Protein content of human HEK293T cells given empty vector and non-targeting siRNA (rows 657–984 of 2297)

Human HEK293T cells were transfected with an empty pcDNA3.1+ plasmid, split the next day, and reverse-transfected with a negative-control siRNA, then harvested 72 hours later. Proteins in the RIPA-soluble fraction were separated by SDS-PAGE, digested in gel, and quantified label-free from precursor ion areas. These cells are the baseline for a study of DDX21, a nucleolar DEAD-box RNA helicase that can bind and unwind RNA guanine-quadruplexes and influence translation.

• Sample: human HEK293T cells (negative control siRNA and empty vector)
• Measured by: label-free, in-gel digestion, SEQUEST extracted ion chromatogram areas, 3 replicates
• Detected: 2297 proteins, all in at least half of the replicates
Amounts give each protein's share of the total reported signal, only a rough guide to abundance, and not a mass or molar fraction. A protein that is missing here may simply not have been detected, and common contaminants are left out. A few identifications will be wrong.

Rank	Gene	Accession	Amount (%)	Seen in
657	EIF6	P56537	0.023	3/3
658	PPAT	Q06203	0.022	3/3
659	TMED10	P49755	0.022	3/3
660	NTPCR	Q9BSD7	0.022	3/3
661	RAB6A	P20340	0.022	2/3
662	FH	P07954	0.022	3/3
663	RAB7A	P51149	0.022	3/3
664	ALDH2	P05091	0.022	3/3
665	SMC4	Q9NTJ3	0.022	3/3
666	GNL3	Q9BVP2	0.022	3/3
667	DDX50	Q9BQ39	0.022	3/3
668	RRP1B	Q14684	0.022	3/3
669	PSMF1	Q5QPM7	0.022	3/3
670	MAPK3	P27361	0.022	3/3
671	GALK1	P51570	0.022	3/3
672	ATP2A2	P16615	0.022	3/3
673	SLIRP	A0A087WUN7	0.022	3/3
674	RPS15A	P62244	0.022	3/3
675	DCTN1	E7EX90	0.022	3/3
676	PFN2	C9J0J7	0.022	3/3
677	NSFL1C	Q9UNZ2	0.022	3/3
678	B4DLN1	B4DLN1	0.022	2/3
679	AP2B1	P63010	0.022	3/3
680	EIF2S3	P41091	0.022	3/3
681	NANS	Q9NR45	0.022	3/3
682	RSL1D1	J3QSV6	0.022	3/3
683	MRI1	Q9BV20	0.021	3/3
684	HSDL2	Q6YN16	0.021	3/3
685	RAP1A	P62834	0.021	2/3
686	TPD52L2	O43399	0.021	3/3
687	PSMB4	P28070	0.021	3/3
688	NUP155	O75694	0.021	3/3
689	NOLC1	Q14978	0.021	3/3
690	RPL10	X1WI28	0.021	3/3
691	RHOA	P61586	0.021	2/3
692	KIF5B	P33176	0.021	3/3
693	ZC3H15	Q8WU90	0.021	3/3
694	NSF	I3L0N3	0.021	3/3
695	KPNA6	O60684	0.021	3/3
696	AIMP2	Q13155	0.021	3/3
697	RAB10	P61026	0.021	2/3
698	SNRNP70	P08621	0.021	3/3
699	ELAC2	Q9BQ52	0.021	3/3
700	SRSF9	Q13242	0.021	3/3
701	CCDC47	Q96A33	0.021	3/3
702	ME2	P23368	0.021	3/3
703	COPG2	Q9UBF2	0.021	3/3
704	STUB1	Q9UNE7	0.021	3/3
705	HMGA2	F5H2U8	0.021	3/3
706	DARS2	Q6PI48	0.021	3/3
707	CSTF2	P33240	0.021	3/3
708	GSPT1	P15170	0.021	3/3
709	RRBP1	Q9P2E9	0.021	3/3
710	RNPEP	Q9H4A4	0.021	3/3
711	EIF4G2	D3DQV9	0.02	3/3
712	GNAI1	P63096	0.02	2/3
713	SUCLA2	Q9P2R7	0.02	3/3
714	UBE2V1	Q13404	0.02	3/3
715	CDV3	D6R9V8	0.02	2/3
716	ANXA11	P50995	0.02	3/3
717	SMC3	Q9UQE7	0.02	3/3
718	ZYX	Q15942	0.02	3/3
719	PRPF40A	O75400	0.02	3/3
720	ERO1A	Q96HE7	0.02	3/3
721	DHX30	H7BXY3	0.02	3/3
722	RPRD1A	Q96P16	0.02	3/3
723	SRPRB	Q9Y5M8	0.02	3/3
724	PPP5C	H0YDU8	0.02	3/3
725	USP7	Q93009	0.02	3/3
726	MTHFD1L	A0A087WVM4	0.02	3/3
727	IARS2	Q9NSE4	0.02	3/3
728	SNU13	P55769	0.02	3/3
729	APMAP	Q9HDC9	0.02	3/3
730	LSM3	P62310	0.02	3/3
731	USO1	O60763	0.02	3/3
732	PPP1R8	Q12972	0.02	3/3
733	SUB1	P53999	0.02	3/3
734	ERLIN1	O75477	0.02	2/3
735	EIF3B	P55884	0.019	3/3
736	SRRT	Q9BXP5	0.019	3/3
737	LONP1	K7EJE8	0.019	3/3
738	FAU	E9PR30	0.019	3/3
739	HN1	J3KT51	0.019	3/3
740	SCFD1	Q8WVM8	0.019	3/3
741	TMCO1	J3QQY2	0.019	3/3
742	PSMD6	Q15008	0.019	3/3
743	FUBP3	Q96I24	0.019	3/3
744	CPSF6	F8WJN3	0.019	3/3
745	CCAR1	Q8IX12	0.019	3/3
746	REEP5	Q00765	0.019	3/3
747	FLNC	Q14315	0.019	3/3
748	DYNC1LI1	Q9Y6G9	0.019	3/3
749	SART1	O43290	0.019	3/3
750	PAFAH1B3	Q15102	0.019	2/3
751	AP1G1	O43747	0.019	3/3
752	MYH10	P35580	0.019	3/3
753	GLRX3	O76003	0.019	3/3
754	PSMB3	A0A087WUL2	0.019	3/3
755	PLOD2	E7ETU9	0.019	3/3
756	POLDIP3	Q9BY77	0.019	3/3
757	DAZAP1	K7EK33	0.019	3/3
758	SLC1A5	Q15758	0.019	3/3
759	COPS4	Q9BT78	0.019	3/3
760	CRKL	P46109	0.019	3/3
761	BLVRA	P53004	0.019	3/3
762	TXNRD1	A0A087WSW9	0.019	3/3
763	XPO5	Q9HAV4	0.019	3/3
764	TMED9	Q9BVK6	0.019	3/3
765	DNM2	P50570	0.019	3/3
766	CMPK1	P30085	0.019	3/3
767	NPM3	O75607	0.018	3/3
768	SF3A3	Q12874	0.018	3/3
769	AIMP1	Q12904	0.018	3/3
770	TIMM50	Q3ZCQ8	0.018	3/3
771	CPSF7	F5H669	0.018	3/3
772	PSMB2	P49721	0.018	3/3
773	HMGN5	Q5JSK7	0.018	3/3
774	ACTL6A	O96019	0.018	3/3
775	LRRC47	Q8N1G4	0.018	3/3
776	TOMM70	O94826	0.018	3/3
777	SERPINH1	P50454	0.018	3/3
778	SKP1	E5RJR5	0.018	3/3
779	PLIN3	O60664	0.018	3/3
780	GSR	P00390	0.018	3/3
781	GIGYF2	Q6Y7W6	0.018	3/3
782	EIF5B	A0A087WUT6	0.018	3/3
783	ARPC3	F8VR50	0.018	2/3
784	HNRNPA3	P51991	0.018	3/3
785	TSN	E9PGT1	0.018	3/3
786	NUP50	Q9UKX7	0.018	3/3
787	CPOX	P36551	0.018	3/3
788	DTYMK	P23919	0.018	3/3
789	HK2	E9PB90	0.018	3/3
790	PPIF	P30405	0.018	3/3
791	SUCLG2	Q96I99	0.018	3/3
792	NUP133	Q8WUM0	0.018	3/3
793	UBE2K	P61086	0.018	3/3
794	TCERG1	O14776	0.018	3/3
795	PSMD11	O00231	0.018	3/3
796	AGK	E9PC15	0.018	3/3
797	HNRNPA0	Q13151	0.017	3/3
798	NDUFS1	B4DJ81	0.017	3/3
799	MTCH2	Q9Y6C9	0.017	3/3
800	RFC4	P35249	0.017	2/3
801	POLR1C	O15160	0.017	3/3
802	HNRNPUL1	Q9BUJ2	0.017	3/3
803	HAT1	O14929	0.017	3/3
804	RAB4A	P20338	0.017	2/3
805	FKBP3	Q00688	0.017	3/3
806	HMBS	P08397	0.017	3/3
807	UGGT1	Q9NYU2	0.017	3/3
808	RPL32	D3YTB1	0.017	3/3
809	LARP1	Q6PKG0	0.017	3/3
810	POLD1	P28340	0.017	3/3
811	SAR1A	Q9NR31	0.017	3/3
812	USP9X	Q93008	0.017	3/3
813	CHMP4B	Q9H444	0.017	3/3
814	SRRM1	Q8IYB3	0.017	2/3
815	ABCE1	P61221	0.017	3/3
816	RAD50	Q92878	0.017	3/3
817	BSG	P35613	0.017	3/3
818	HDAC2	Q92769	0.017	3/3
819	MDC1	Q14676	0.017	3/3
820	NAE1	Q13564	0.017	3/3
821	DYNLRB1	Q9NP97	0.017	3/3
822	G6PD	P11413	0.017	3/3
823	DNAJC9	Q8WXX5	0.017	3/3
824	PRKAR2A	P13861	0.017	3/3
825	NOC4L	Q9BVI4	0.017	3/3
826	PRPF6	O94906	0.017	3/3
827	PPP2CA	P67775	0.017	3/3
828	MOGS	Q13724	0.017	3/3
829	PFKL	P17858	0.016	3/3
830	TXNDC17	Q9BRA2	0.016	3/3
831	SUGT1	Q9Y2Z0	0.016	3/3
832	UQCRQ	O14949	0.016	3/3
833	KPNA1	P52294	0.016	2/3
834	CHCHD3	Q9NX63	0.016	3/3
835	KIFBP	Q96EK5	0.016	3/3
836	USP10	Q14694	0.016	3/3
837	TWF1	Q12792	0.016	3/3
838	KYAT3	Q6YP21	0.016	3/3
839	VPS26A	O75436	0.016	3/3
840	PYM1	Q9BRP8	0.016	3/3
841	LUC7L3	O95232	0.016	3/3
842	PNPT1	Q8TCS8	0.016	3/3
843	OGA	O60502	0.016	3/3
844	SMU1	Q2TAY7	0.016	3/3
845	CDK4	P11802	0.016	3/3
846	GAPVD1	Q14C86	0.016	3/3
847	ERP44	Q9BS26	0.016	3/3
848	COPE	O14579	0.016	3/3
849	DYNC1I2	Q13409	0.016	3/3
850	PPM1G	O15355	0.016	3/3
851	NT5DC1	Q5TFE4	0.016	3/3
852	ASNA1	A0A087WXS7	0.016	3/3
853	AGL	P35573	0.016	3/3
854	DDX46	A0A0C4DG89	0.016	2/3
855	CYFIP1	Q7L576	0.016	3/3
856	MRE11A	F8W7U8	0.016	3/3
857	DNAJA1	P31689	0.015	3/3
858	EIF1AX	P47813	0.015	2/3
859	DNAJB1	P25685	0.015	3/3
860	SPART	Q8N0X7	0.015	3/3
861	UAP1	Q16222	0.015	3/3
862	ALDH1B1	P30837	0.015	3/3
863	NUP205	Q92621	0.015	3/3
864	SCAMP1	O15126	0.015	3/3
865	MAGEB2	O15479	0.015	3/3
866	CIAPIN1	H3BV90	0.015	3/3
867	TCOF1	Q13428	0.015	3/3
868	DHFR	P00374	0.015	3/3
869	ABHD10	Q9NUJ1	0.015	3/3
870	PGP	A6NDG6	0.015	3/3
871	VAPB	O95292	0.015	2/3
872	PRKCSH	P14314	0.015	3/3
873	SRP54	P61011	0.015	3/3
874	CNN3	Q15417	0.015	3/3
875	DLST	P36957	0.015	3/3
876	PGRMC2	O15173	0.015	3/3
877	UCK2	Q9BZX2	0.015	2/3
878	CTH	P32929	0.015	3/3
879	GINS4	E5RFF9	0.015	3/3
880	RCN2	Q14257	0.015	3/3
881	PELP1	Q8IZL8	0.015	3/3
882	PITRM1	Q5JRX3	0.015	3/3
883	SAR1B	D6RD69	0.015	3/3
884	HARS1	P12081	0.015	3/3
885	ATP1B3	P54709	0.015	3/3
886	PIN4	Q9Y237	0.014	3/3
887	ARPC5	O15511	0.014	2/3
888	VPS35	Q96QK1	0.014	3/3
889	RNF2	Q99496	0.014	3/3
890	NSDHL	Q15738	0.014	3/3
891	SEC31A	O94979	0.014	3/3
892	CAPZB	B1AK87	0.014	3/3
893	PPP1R14B	Q96C90	0.014	2/3
894	DDX20	Q9UHI6	0.014	3/3
895	MTREX	P42285	0.014	3/3
896	BZW1	Q7L1Q6	0.014	3/3
897	PFKM	P08237	0.014	3/3
898	ACTR2	P61160	0.014	3/3
899	ACO1	P21399	0.014	3/3
900	EIF2S2	P20042	0.014	3/3
901	ILKAP	Q9H0C8	0.014	3/3
902	SEC23A	F5H365	0.014	3/3
903	U2SURP	O15042	0.014	3/3
904	PSMB5	P28074	0.014	3/3
905	CYP51A1	Q16850	0.014	3/3
906	PRRC2C	E7EPN9	0.014	3/3
907	PSMD8	K7EJR3	0.014	3/3
908	ACADSB	P45954	0.014	3/3
909	UBXN1	E9PJ81	0.014	2/3
910	PSMD13	Q9UNM6	0.014	3/3
911	NCAPH	E9PHA2	0.014	3/3
912	IDH2	P48735	0.014	3/3
913	NDUFA2	O43678	0.014	3/3
914	UROD	P06132	0.014	3/3
915	CISD2	Q8N5K1	0.014	3/3
916	IGF2R	P11717	0.014	3/3
917	PDS5A	Q29RF7	0.014	3/3
918	CALD1	E9PGZ1	0.014	3/3
919	DDX47	Q9H0S4	0.014	3/3
920	DDRGK1	Q96HY6	0.014	3/3
921	ACBD3	Q9H3P7	0.014	3/3
922	TCEA1	P23193	0.013	3/3
923	DIABLO	A0A024RBT2	0.013	3/3
924	ACOT7	O00154	0.013	3/3
925	BAX	Q07812	0.013	3/3
926	DDX54	Q8TDD1	0.013	3/3
927	NHERF1	O14745	0.013	3/3
928	UMPS	P11172	0.013	3/3
929	USP14	A6NJA2	0.013	3/3
930	PSME1	Q06323	0.013	3/3
931	SYMPK	Q92797	0.013	3/3
932	TSNAX	Q99598	0.013	3/3
933	EMC2	Q15006	0.013	3/3
934	VPS4B	O75351	0.013	3/3
935	TTC1	Q99614	0.013	2/3
936	SDHB	P21912	0.013	3/3
937	PEPD	P12955	0.013	2/3
938	NMT1	P30419	0.013	3/3
939	MRPS22	G5E9W7	0.013	3/3
940	TRIP13	Q15645	0.013	2/3
941	AFG2A	Q8NB90	0.013	3/3
942	SYAP1	Q96A49	0.013	3/3
943	PDE12	F6T1Q0	0.013	3/3
944	LYN	P07948	0.013	2/3
945	NOB1	Q9ULX3	0.013	3/3
946	SMARCA5	O60264	0.013	3/3
947	TBCE	Q15813	0.013	3/3
948	MRPS9	P82933	0.013	3/3
949	UQCRFS1	P47985	0.013	2/3
950	RAC1	P63000	0.013	3/3
951	RAVER1	A0A087WZ13	0.013	3/3
952	DFFA	O00273	0.013	3/3
953	IPO8	O15397	0.013	3/3
954	PPP1R12A	O14974	0.013	3/3
955	ACTR3	P61158	0.013	2/3
956	BCAS2	O75934	0.013	3/3
957	RBM25	P49756	0.013	3/3
958	QKI	Q96PU8	0.013	2/3
959	FKBP2	P26885	0.013	3/3
960	EXOSC6	Q5RKV6	0.013	3/3
961	GEMIN5	Q8TEQ6	0.013	3/3
962	KIF2A	O00139	0.013	3/3
963	AASDHPPT	Q9NRN7	0.013	3/3
964	SRRM2	Q9UQ35	0.013	3/3
965	ACSL3	O95573	0.013	3/3
966	EIF3H	A0A087WZK9	0.013	3/3
967	DNMT1	P26358	0.013	3/3
968	PPP2R2A	P63151	0.013	3/3
969	PDXDC1	Q6P996	0.013	3/3
970	ACAA1	P09110	0.013	3/3
971	NCAPD2	Q15021	0.013	3/3
972	NUP88	Q99567	0.013	3/3
973	NDUFB10	O96000	0.013	2/3
974	AK4	P27144	0.013	3/3
975	CNOT1	A5YKK6	0.012	3/3
976	CDK9	P50750	0.012	3/3
977	STK26	Q8NBY1	0.012	3/3
978	COX4I1	P13073	0.012	2/3
979	PRPF31	Q8WWY3	0.012	3/3
980	TEX10	Q9NXF1	0.012	3/3
981	HEBP1	Q9NRV9	0.012	3/3
982	MOB1B	Q7L9L4	0.012	3/3
983	DEK	P35659	0.012	3/3
984	PDXK	O00764	0.012	3/3